Title: Intracellular metabolites of Acinetobacter johnsonii 2P08AA grown on ethanol in dilute minimal medium

Acinetobacter johnsonii 2P08AA was isolated from the floor of a NASA spacecraft assembly cleanroom. Here it was grown in diluted M9 minimal medium with added iron and ethanol as the sole carbon source, without detergent. Cells were harvested in late log phase, and their small molecules were extracted, chemically derivatized and measured by gas chromatography–time-of-flight mass spectrometry.

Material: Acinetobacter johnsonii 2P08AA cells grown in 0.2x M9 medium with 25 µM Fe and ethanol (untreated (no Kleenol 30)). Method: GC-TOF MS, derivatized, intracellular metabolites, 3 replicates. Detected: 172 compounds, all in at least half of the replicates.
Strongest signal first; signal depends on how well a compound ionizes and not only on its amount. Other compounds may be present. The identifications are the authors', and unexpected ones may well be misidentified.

Rank	Name
1	1,3-Diaminopropane
2	Phosphate
3	Stearic acid
4	Trehalose
5	Pyrophosphate
6	Palmitic acid
7	Ethanolamine
8	Pyroglutamic acid
9	Glycerol 3-phosphate
10	Lysine
11	Palmitoleic acid
12	AMP
13	Valine
14	Fructose 6-phosphate
15	Malic acid
16	Elaidic acid
17	Aspartic acid
18	Leucine
19	Isoleucine
20	Serine
21	Lauric acid
22	Tyrosine
23	Mannose
24	Glucose
25	Nicotinamide
26	N-Acetylhexosamine
27	Isopentadecanoic acid
28	Fumaric acid
29	Adenine
30	3-Phosphoglyceric acid
31	Mannitol
32	Alanine
33	Oleic acid
34	Phosphoethanolamine
35	Phenylalanine
36	Glutamic acid
37	CMP
38	Ornithine
39	Citric acid
40	Galactose
41	Succinic acid
42	Glycine
43	Glyceric acid
44	Ala-Ala
45	2,5-Dihydroxypyrazine
46	Ribose 5-phosphate
47	N-Acetylgalactosamine
48	MG 18:1
49	Pelargonic acid
50	Threonine
51	Glucose 1-phosphate
52	Heptadecanoic acid
53	Trehalose 6-phosphate
54	Fructose
55	Proline
56	Tagatose
57	Glycerol 2-phosphate
58	Glucose 6-phosphate
59	Phosphoenolpyruvic acid
60	Nicotinic acid
61	Arabinose
62	Uracil
63	Citrulline
64	Ribose
65	2-Oxoadipic acid
66	Arachidic acid
67	beta-Alanine
68	Myristic acid
69	5'-Methylthioadenosine
70	Uridine monophosphate
71	Pentadecanoic acid
72	Lactic acid
73	Homoserine
74	3-Hydroxybutyric acid
75	Adipic acid
76	Methionine
77	2-Oxoglutaric acid
78	Behenic acid
79	Montanic acid
80	Thymidine
81	1-Hexadecanol
82	Thymine
83	Tryptophan
84	Octadecanol
85	Ribulose 5-phosphate
86	MG 16:0
87	Cytosine
88	Glycolic acid
89	2-Hydroxyvaleric acid
90	Urea
91	Hydrocinnamic acid
92	Salicylaldehyde
93	Adenosine
94	Guanine
95	Hexacosanoic acid
96	Bisphosphoglyceric acid
97	Xylose
98	Aconitic acid
99	Isoheptadecanoic acid
100	2-Pyrrolidinone
101	Lignoceric acid
102	Pimelic acid
103	myo-Inositol
104	3-Hydroxypropionic acid
105	Phenylacetic acid
106	4-Hydroxybutyric acid
107	2-Methylglyceric acid
108	3-Hydroxypalmitic acid
109	2-Aminobutyric acid
110	Threonic acid
111	2-Hydroxyhexanoic acid
112	MG 18:0
113	Pinitol
114	2-Isopropylmalic acid
115	Quinic acid
116	Pantothenic acid
117	3-Phenyllactic acid
118	6-Deoxyglucose
119	4-Hydroxybenzoic acid
120	Xylulose
121	Capric acid
122	Phosphoserine
123	2-Deoxytetronic acid
124	Gamma-tocopherol
125	3-Hydroxybenzoic acid
126	2-Hydroxyglutaric acid
127	2,4-Diaminobutyric acid
128	Piperidone
129	TMP
130	Xanthine
131	3,4-Dihydroxybenzoic acid
132	4-Hydroxyphenylacetic acid
133	3-(4-Hydroxyphenyl)propionic acid
134	5-Hydroxymethyl-2-furoic acid
135	Citramalic acid
136	Gluconic acid lactone
137	2-Methylglutaric acid
138	2-Hydroxybutyric acid
139	Tartaric acid
140	Erythronic acid
141	Tyrosol
142	4-Hydroxyphenyllactic acid
143	Galactonic acid
144	6-Deoxyglucitol
145	Phytosphingosine
146	Succinic semialdehyde
147	Fucose
148	3-(3-Hydroxyphenyl)propionic acid
149	Pipecolic acid
150	Pseudouridine
151	4-Aminobutyric acid
152	Phytanic acid
153	N-Acetylornithine
154	N-Acetylmannosamine
155	Glutaric acid
156	Phenylethylamine
157	1,6-Anhydro-D-galactose
158	alpha-Tocopherol
159	Vanillic acid
160	Gluconic acid
161	Xylonolactone
162	Phytol
163	Glutamine
164	Chimyl alcohol
165	Oxalic acid
166	Sucrose
167	5-Aminovaleric acid
168	Gentiobiose
169	Ferulic acid
170	3-Hydroxymyristic acid
171	3-Hydroxyphenylacetic acid
172	Sphingosine

1,3-Diaminopropane heads the list, which fits Acinetobacter, a genus known to carry it as a major polyamine. Inorganic phosphate, the disaccharide trehalose, saturated fatty acids (stearic and palmitic) and amino acids such as lysine and valine also rank near the top.